## Sus scrofa MAGED2 (Uncharacterized protein)

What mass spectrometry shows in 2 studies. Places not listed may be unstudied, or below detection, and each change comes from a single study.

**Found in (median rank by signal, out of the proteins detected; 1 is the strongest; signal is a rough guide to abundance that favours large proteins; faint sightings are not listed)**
granulosa cells  rank 1000 of 4300 (1 study)
left atrium  rank 2200 of 5200 (1 study)
right atrium  rank 2300 of 5200 (1 study)
left ventricle  rank 2600 of 5000 (1 study)
right ventricle  rank 2700 of 5000 (1 study)